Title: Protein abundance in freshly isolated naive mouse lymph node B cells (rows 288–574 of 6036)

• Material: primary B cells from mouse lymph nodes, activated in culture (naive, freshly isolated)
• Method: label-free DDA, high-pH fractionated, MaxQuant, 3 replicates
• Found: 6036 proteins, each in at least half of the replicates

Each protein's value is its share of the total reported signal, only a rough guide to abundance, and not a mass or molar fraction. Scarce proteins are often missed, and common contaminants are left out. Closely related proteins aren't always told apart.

rank,gene,protein,share (%)
288,Sun2,SUN domain-containing protein 2,0.049
289,Sf3b2,Splicing factor 3B subunit 2,0.049
290,Ppib,Peptidyl-prolyl cis-trans isomerase B,0.049
291,Mecp2,Methyl-CpG-binding protein 2,0.049
292,Uqcrc1,"Cytochrome b-c1 complex subunit 1, mitochondrial",0.049
293,Elmo1,Engulfment and cell motility protein 1,0.049
294,Cct7,T-complex protein 1 subunit eta,0.049
295,Gmfg,Glia maturation factor gamma,0.049
296,Psma6,Proteasome subunit alpha type-6,0.048
297,Rps9,Small ribosomal subunit protein uS4,0.048
298,Pgd,"6-phosphogluconate dehydrogenase, decarboxylating",0.048
299,Rpl7a,Large ribosomal subunit protein eL8,0.047
300,Elavl1,ELAV-like protein 1,0.047
301,Mybbp1a,Myb-binding protein 1A,0.047
302,Prpf19,Pre-mRNA-processing factor 19,0.047
303,Atp5pd,"ATP synthase peripheral stalk subunit d, mitochondrial",0.047
304,Arhgap25,Rho GTPase-activating protein 25,0.047
305,Gstp1/Gstp2,Glutathione S-transferase P 1,0.047
306,Chd4,Chromodomain-helicase-DNA-binding protein 4,0.047
307,Acin1,Apoptotic chromatin condensation inducer in the nucleus,0.046
308,Ssb,Lupus La protein homolog,0.046
309,Rps6,Small ribosomal subunit protein eS6,0.046
310,Gpx1,Glutathione peroxidase 1,0.046
311,Tapbp,Tapasin,0.046
312,Cybc1,Cytochrome b-245 chaperone 1,0.046
313,Rps20,Small ribosomal subunit protein uS10,0.046
314,Hnrnpul1,Heterogeneous nuclear ribonucleoprotein U-like protein 1,0.046
315,Tpr,Nucleoprotein TPR,0.046
316,Alyref,THO complex subunit 4,0.045
317,Mndal,Myeloid cell nuclear differentiation antigen-like protein,0.045
318,Pgam1,Phosphoglycerate mutase 1,0.045
319,H2-K1,"H-2 class I histocompatibility antigen, K-B alpha chain",0.045
320,Ddb1,DNA damage-binding protein 1,0.045
321,Sri,Sorcin,0.045
322,Rpl10/Rpl10l,Large ribosomal subunit protein uL16,0.045
323,Impa1,Inositol monophosphatase 1,0.045
324,Set,Protein SET,0.045
325,Ruvbl2,RuvB-like 2,0.045
326,Ighd,Ig delta chain C region secreted form,0.044
327,Canx,Calnexin,0.044
328,Rps8,Small ribosomal subunit protein eS8,0.044
329,Prdx5,"Peroxiredoxin-5, mitochondrial",0.044
330,Tpt1,Translationally-controlled tumor protein,0.044
331,H2-Aa,"H-2 class II histocompatibility antigen, A-B alpha chain",0.044
332,Atp5po,"ATP synthase peripheral stalk subunit OSCP, mitochondrial",0.044
333,Eif3a,Eukaryotic translation initiation factor 3 subunit A,0.043
334,Acadl,"Long-chain specific acyl-CoA dehydrogenase, mitochondrial",0.043
335,Thrap3,Thyroid hormone receptor-associated protein 3,0.043
336,Pak2,Serine/threonine-protein kinase PAK 2,0.043
337,Dnm2,Dynamin-2,0.043
338,Snu13,NHP2-like protein 1,0.043
339,Capza2,F-actin-capping protein subunit alpha-2,0.043
340,Cyfip2,Cytoplasmic FMR1-interacting protein 2,0.043
341,Ppp1r35,Protein phosphatase 1 regulatory subunit 35,0.042
342,Rps14,Small ribosomal subunit protein uS11,0.042
343,Rps12,Small ribosomal subunit protein eS12,0.042
344,Ganab,Neutral alpha-glucosidase AB,0.042
345,Itpr3,"Inositol 1,4,5-trisphosphate-gated calcium channel ITPR3",0.042
346,Rpsa,Small ribosomal subunit protein uS2,0.042
347,Uchl5,Ubiquitin carboxyl-terminal hydrolase isozyme L5,0.042
348,Hadhb,"Trifunctional enzyme subunit beta, mitochondrial",0.042
349,Prkcb,Protein kinase C beta type,0.042
350,Supt5h,Transcription elongation factor SPT5,0.042
351,Stk4,Serine/threonine-protein kinase 4,0.042
352,Acaa2,"3-ketoacyl-CoA thiolase, mitochondrial",0.041
353,Rpl14,Large ribosomal subunit protein eL14,0.041
354,Tardbp,TAR DNA-binding protein 43,0.041
355,H2-Eb1,"H-2 class II histocompatibility antigen, E-B beta chain",0.041
356,Capza1,F-actin-capping protein subunit alpha-1,0.041
357,Immt,MICOS complex subunit Mic60,0.041
358,Mthfd1l,"Monofunctional C1-tetrahydrofolate synthase, mitochondrial",0.041
359,Nup210,Nuclear pore membrane glycoprotein 210,0.041
360,Sp100,Nuclear autoantigen Sp-100,0.04
361,Rpl8,Large ribosomal subunit protein uL2,0.04
362,Tcea1,Transcription elongation factor A protein 1,0.04
363,Ywhah,14-3-3 protein eta,0.04
364,Supt16h,FACT complex subunit SPT16,0.04
365,Snrpb/Snrpn,Small nuclear ribonucleoprotein-associated protein B,0.04
366,Rbbp7,Histone-binding protein RBBP7,0.04
367,Grb2,Growth factor receptor-bound protein 2,0.039
368,Pa2g4,Proliferation-associated protein 2G4,0.039
369,Kpnb1,Importin subunit beta-1,0.039
370,Tma7,Translation machinery-associated protein 7,0.039
371,Pnp,Purine nucleoside phosphorylase,0.039
372,Plec,Plectin,0.039
373,Rps25,Small ribosomal subunit protein eS25,0.039
374,Cnp,"2',3'-cyclic-nucleotide 3'-phosphodiesterase",0.038
375,Cd22,B-cell receptor CD22,0.038
376,Ruvbl1,RuvB-like 1,0.038
377,Blvrb,Flavin reductase (NADPH),0.038
378,Raly,RNA-binding protein Raly,0.038
379,Gpd2,"Glycerol-3-phosphate dehydrogenase, mitochondrial",0.038
380,Tra2b,Transformer-2 protein homolog beta,0.038
381,Eif2s3x,"Eukaryotic translation initiation factor 2 subunit 3, X-linked",0.038
382,Ube2v1,Ubiquitin-conjugating enzyme E2 variant 1,0.038
383,Psme2,Proteasome activator complex subunit 2,0.038
384,B2m,Beta-2-microglobulin,0.038
385,Prps2,Ribose-phosphate pyrophosphokinase 2,0.038
386,Crip1,Cysteine-rich protein 1,0.038
387,Ilf3,Interleukin enhancer-binding factor 3,0.037
388,Rpl4,Large ribosomal subunit protein uL4,0.037
389,Copa,Coatomer subunit alpha,0.037
390,Serbp1,SERPINE1 mRNA-binding protein 1,0.037
391,Phb2,Prohibitin-2,0.037
392,Pkp4,Plakophilin-4,0.037
393,Gnb1,Guanine nucleotide-binding protein G(I)/G(S)/G(T) subunit beta-1,0.037
394,Gimap7,"GTPase, IMAP family member 7",0.037
395,Add1,Alpha-adducin,0.037
396,Nsfl1c,NSFL1 cofactor p47,0.037
397,Ube2n,Ubiquitin-conjugating enzyme E2 N,0.037
398,Api5,Apoptosis inhibitor 5,0.037
399,Rpl35a,Large ribosomal subunit protein eL33,0.036
400,Aldh9a1,4-trimethylaminobutyraldehyde dehydrogenase,0.036
401,Ndufs1,"NADH-ubiquinone oxidoreductase 75 kDa subunit, mitochondrial",0.036
402,Psmd2,26S proteasome non-ATPase regulatory subunit 2,0.036
403,Srrt,Serrate RNA effector molecule homolog,0.036
404,Rpl28,Large ribosomal subunit protein eL28,0.036
405,Xpo1,Exportin-1,0.036
406,Polr2a,DNA-directed RNA polymerase II subunit RPB1,0.036
407,Rpn2,Dolichyl-diphosphooligosaccharide--protein glycosyltransferase subunit 2,0.036
408,Cox6c,Cytochrome c oxidase subunit 6C,0.036
409,Ogdh,2-oxoglutarate dehydrogenase complex component E1,0.036
410,Esd,S-formylglutathione hydrolase,0.036
411,Rab10,Ras-related protein Rab-10,0.036
412,Dkc1,H/ACA ribonucleoprotein complex subunit DKC1,0.036
413,Ubtf,Nucleolar transcription factor 1,0.036
414,Slc25a12,"Electrogenic aspartate/glutamate antiporter SLC25A12, mitochondrial",0.035
415,Psip1,PC4 and SFRS1-interacting protein,0.035
416,Dld,"Dihydrolipoyl dehydrogenase, mitochondrial",0.035
417,Prdx6,Peroxiredoxin-6,0.035
418,Bank1,B-cell scaffold protein with ankyrin repeats,0.035
419,Ccar2,Cell cycle and apoptosis regulator protein 2,0.035
420,Dnajc8,DnaJ homolog subfamily C member 8,0.035
421,Twf2,Twinfilin-2,0.035
422,Eci1,"Enoyl-CoA delta isomerase 1, mitochondrial",0.035
423,Stk10,Serine/threonine-protein kinase 10,0.035
424,Anxa5,Annexin A5,0.035
425,Baz1b,Tyrosine-protein kinase BAZ1B,0.035
426,Vasp,Vasodilator-stimulated phosphoprotein,0.035
427,Prmt1,Protein arginine N-methyltransferase 1,0.035
428,Myo1c,Unconventional myosin-Ic,0.035
429,Snrnp70,U1 small nuclear ribonucleoprotein 70 kDa,0.035
430,Rps5,Small ribosomal subunit protein uS7,0.035
431,Atp5f1c,"ATP synthase F(1) complex subunit gamma, mitochondrial",0.034
432,Ranbp2,E3 SUMO-protein ligase RanBP2,0.034
433,Rnh1,Ribonuclease inhibitor,0.034
434,Snrpd3,Small nuclear ribonucleoprotein Sm D3,0.034
435,Sp110,Sp110 nuclear body protein,0.034
436,Macf1,"Microtubule-actin cross-linking factor 1, isoforms 1/2/3/4",0.034
437,Sart3,"Spliceosome associated factor 3, U4/U6 recycling protein",0.034
438,Ddx1,ATP-dependent RNA helicase DDX1,0.034
439,Rab14,Ras-related protein Rab-14,0.034
440,Ewsr1,RNA-binding protein EWS,0.034
441,Snrpa,U1 small nuclear ribonucleoprotein A,0.034
442,Cmpk1,UMP-CMP kinase,0.034
443,Top1,DNA topoisomerase 1,0.034
444,Rtcb,RNA-splicing ligase RtcB homolog,0.034
445,Tap2,Antigen peptide transporter 2,0.033
446,Ikzf3,Zinc finger protein Aiolos,0.033
447,Gvin1,Interferon-induced very large GTPase 1,0.033
448,Dpp3,Dipeptidyl peptidase 3,0.033
449,Bcap31,B-cell receptor-associated protein 31,0.033
450,Eef1g,Elongation factor 1-gamma,0.033
451,Pitpna,Phosphatidylinositol transfer protein alpha isoform,0.033
452,Prdx2,Peroxiredoxin-2,0.033
453,U2af2,Splicing factor U2AF 65 kDa subunit,0.033
454,Rps19,Small ribosomal subunit protein eS19,0.033
455,Rpl13,Large ribosomal subunit protein eL13,0.033
456,Rps17,Small ribosomal subunit protein eS17,0.033
457,Vdac1,Non-selective voltage-gated ion channel VDAC1,0.033
458,Hnrnpr,Heterogeneous nuclear ribonucleoprotein Q,0.033
459,Mtx2,Metaxin-2,0.032
460,Slc25a11,Mitochondrial 2-oxoglutarate/malate carrier protein,0.032
461,Myl6,Myosin light polypeptide 6,0.032
462,Psma4,Proteasome subunit alpha type-4,0.032
463,Nckap1l,Nck-associated protein 1-like,0.032
464,Glyr1,Cytokine-like nuclear factor N-PAC,0.032
465,Sh3kbp1,SH3 domain-containing kinase-binding protein 1,0.032
466,Cat,Catalase,0.032
467,Rbbp4,Histone-binding protein RBBP4,0.032
468,Rpl17,Large ribosomal subunit protein uL22,0.032
469,Phgdh,D-3-phosphoglycerate dehydrogenase,0.032
470,Ywhae,14-3-3 protein epsilon,0.032
471,Eprs1,Bifunctional glutamate/proline--tRNA ligase,0.032
472,Rigi,Antiviral innate immune response receptor RIG-I,0.032
473,Coro7,Coronin-7,0.032
474,Cycs,"Cytochrome c, somatic",0.031
475,Rcc1,Regulator of chromosome condensation,0.031
476,Coro1b,Coronin-1B,0.031
477,Sf3a3,Splicing factor 3A subunit 3,0.031
478,Srrm2,Serine/arginine repetitive matrix protein 2,0.031
479,Ms4a1,B-lymphocyte antigen CD20,0.031
480,Ssrp1,FACT complex subunit SSRP1,0.031
481,Tap1,Antigen peptide transporter 1,0.031
482,Pds5b,Sister chromatid cohesion protein PDS5 homolog B,0.031
483,St13,Hsc70-interacting protein,0.031
484,Rpl34,Large ribosomal subunit protein eL34,0.031
485,Mtco2,Cytochrome c oxidase subunit 2,0.031
486,Eif3b,Eukaryotic translation initiation factor 3 subunit B,0.031
487,Etfb,Electron transfer flavoprotein subunit beta,0.031
488,Prkar1a,cAMP-dependent protein kinase type I-alpha regulatory subunit,0.031
489,Ube2l3,Ubiquitin-conjugating enzyme E2 L3,0.031
490,Luc7l2,Putative RNA-binding protein Luc7-like 2,0.031
491,Capn1,Calpain-1 catalytic subunit,0.031
492,Pdcd6ip,Programmed cell death 6-interacting protein,0.031
493,Rab5c,Ras-related protein Rab-5C,0.03
494,Lrpprc,"Leucine-rich PPR motif-containing protein, mitochondrial",0.03
495,Slc25a3,Solute carrier family 25 member 3,0.03
496,Celf2,CUGBP Elav-like family member 2,0.03
497,Snd1,Staphylococcal nuclease domain-containing protein 1,0.03
498,Kctd12,BTB/POZ domain-containing protein KCTD12,0.03
499,Ddx3x/D1Pas1,ATP-dependent RNA helicase DDX3X,0.03
500,Etfa,"Electron transfer flavoprotein subunit alpha, mitochondrial",0.03
501,Pnkp,Bifunctional polynucleotide phosphatase/kinase,0.03
502,Puf60,Poly(U)-binding-splicing factor PUF60,0.03
503,Usp5,Ubiquitin carboxyl-terminal hydrolase 5,0.03
504,Rnf213,E3 ubiquitin-protein ligase RNF213,0.03
505,Nsf,Vesicle-fusing ATPase,0.03
506,Trnt1,"CCA tRNA nucleotidyltransferase 1, mitochondrial",0.03
507,Pgm2,Phosphopentomutase,0.03
508,Lyn,Tyrosine-protein kinase Lyn,0.03
509,Fth1,Ferritin heavy chain,0.03
510,Mta2,Metastasis-associated protein MTA2,0.03
511,Rps21,Small ribosomal subunit protein eS21,0.03
512,Anxa11,Annexin A11,0.03
513,Tmod3,Tropomodulin-3,0.03
514,Uba2,SUMO-activating enzyme subunit 2,0.03
515,Sipa1,Signal-induced proliferation-associated protein 1,0.03
516,H2bc26/H2bu2,Histone H2B type 3-B,0.03
517,Psmb8,Proteasome subunit beta type-8,0.03
518,Uqcrc2,"Cytochrome b-c1 complex subunit 2, mitochondrial",0.03
519,Btk,Tyrosine-protein kinase BTK,0.03
520,Fus,RNA-binding protein FUS,0.029
521,Rprd1b,Regulation of nuclear pre-mRNA domain-containing protein 1B,0.029
522,Rpl29,Large ribosomal subunit protein eL29,0.029
523,Sh3bgrl3,SH3 domain-binding glutamic acid-rich-like protein 3,0.029
524,Psmd3,26S proteasome non-ATPase regulatory subunit 3,0.029
525,Sucla2,"Succinate--CoA ligase [ADP-forming] subunit beta, mitochondrial",0.029
526,Psmd11,26S proteasome non-ATPase regulatory subunit 11,0.029
527,Snrpd2,Small nuclear ribonucleoprotein Sm D2,0.029
528,Eef1d,Elongation factor 1-delta,0.029
529,Anp32b,Acidic leucine-rich nuclear phosphoprotein 32 family member B,0.029
530,Vav1,Proto-oncogene vav,0.028
531,Psmc2,26S proteasome regulatory subunit 7,0.028
532,Arhgap4,Rho GTPase activating protein 4,0.028
533,Tcerg1,Transcription elongation regulator 1,0.028
534,Ywhab,14-3-3 protein beta/alpha,0.028
535,Anxa7,Annexin A7,0.028
536,Add3,Gamma-adducin,0.028
537,Snrpg,Small nuclear ribonucleoprotein G,0.028
538,Ccar1,Cell division cycle and apoptosis regulator protein 1,0.028
539,Glod4,Glyoxalase domain-containing protein 4,0.028
540,Ddx6,Probable ATP-dependent RNA helicase DDX6,0.028
541,Rps23,Small ribosomal subunit protein uS12,0.028
542,Septin1,Septin-1,0.028
543,Rpl30,Large ribosomal subunit protein eL30,0.028
544,Hsph1,Heat shock protein 105 kDa,0.028
545,Fam107b,Protein FAM107B,0.028
546,Polr2b,DNA-directed RNA polymerase II subunit RPB2,0.028
547,Hk1,Hexokinase-1,0.028
548,Gimap8,GTPase IMAP family member 8,0.028
549,Fkbp4,Peptidyl-prolyl cis-trans isomerase FKBP4,0.027
550,Usp7,Ubiquitin carboxyl-terminal hydrolase 7,0.027
551,Rpl12,Large ribosomal subunit protein uL11,0.027
552,Mthfd1,"C-1-tetrahydrofolate synthase, cytoplasmic",0.027
553,Rpl11,Large ribosomal subunit protein uL5,0.027
554,Ddx46,Probable ATP-dependent RNA helicase DDX46,0.027
555,Smarca4,SWI/SNF-related matrix-associated actin-dependent regulator of chromatin subfamily A member 4,0.027
556,Arpc5l,Actin-related protein 2/3 complex subunit 5-like protein,0.027
557,Rars1,"Arginine--tRNA ligase, cytoplasmic",0.027
558,Rab21,Ras-related protein Rab-21,0.027
559,Sae1,SUMO-activating enzyme subunit 1,0.027
560,Eif2s1,Eukaryotic translation initiation factor 2 subunit 1,0.027
561,Dock11,Dedicator of cytokinesis protein 11,0.027
562,Ankrd44,Serine/threonine-protein phosphatase 6 regulatory ankyrin repeat subunit B,0.027
563,Rassf2,Ras association domain-containing protein 2,0.027
564,Hdac1,Histone deacetylase 1,0.027
565,Psmd1,26S proteasome non-ATPase regulatory subunit 1,0.027
566,Raver1,Ribonucleoprotein PTB-binding 1,0.027
567,Cdc5l,Cell division cycle 5-like protein,0.027
568,Copb1,Coatomer subunit beta,0.027
569,Pdcd4,Programmed cell death protein 4,0.027
570,Tubb5,Tubulin beta-5 chain,0.027
571,Map4,Microtubule-associated protein 4,0.026
572,Prpf6,Pre-mRNA-processing factor 6,0.026
573,Myl12a,"Myosin, light chain 12A, regulatory, non-sarcomeric",0.026
574,Psma3,Proteasome subunit alpha type-3,0.026